# murG, UDP-N-acetylglucosamine--N-acetylmuramyl-(pentapeptide) pyrophosphoryl-undecaprenol N-acetylglucosamine transferase, Pseudomonas aeruginosa [Q9HW01]

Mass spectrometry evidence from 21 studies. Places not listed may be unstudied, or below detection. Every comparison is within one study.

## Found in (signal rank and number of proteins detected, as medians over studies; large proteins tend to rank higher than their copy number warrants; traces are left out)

- cultured cells (Pseudomonas aeruginosa with Pseudomonas phage phiKZ) [rank 820 of 3000 (2 studies, 690 to 950)]
- cultured cells (Pseudomonas aeruginosa with Pseudomonas phage WCHPA-P1) [rank 1100 of 3400 (1 study)]
- cultured cells [rank 1100 of 2700 (18 studies, middle half 840 to 1200)]
- pellicle biofilm [rank 970 of 1800 (1 study)]
- intracellular in epithelial cells (Pseudomonas aeruginosa with Homo sapiens) [rank 2100 of 4200 (1 study)]

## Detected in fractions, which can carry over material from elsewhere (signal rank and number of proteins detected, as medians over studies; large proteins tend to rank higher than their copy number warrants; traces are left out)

- cultured cells, membranes [rank 940 of 3600 (1 study)]

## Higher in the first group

- carbenicillin (4 h) vs untreated 4 h control, in Pseudomonas aeruginosa clinical isolate LESB58 grown in cation-adjusted Mueller-Hinton broth: 1.9× (n=4)
- oxaborole-resistant mutant 5 vs wild type, in Pseudomonas aeruginosa cultured in LB medium to early stationary phase: 1.6× (n=4)
- oxaborole-resistant mutant 7 vs wild type, in Pseudomonas aeruginosa cultured in LB medium to early stationary phase: 1.6× (n=4)

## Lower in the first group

- nutrient-replete growth vs 48 h nitrogen starvation, in Pseudomonas aeruginosa UCBPP-PA14 cells in MOPS minimal medium: 1.6× (n=4)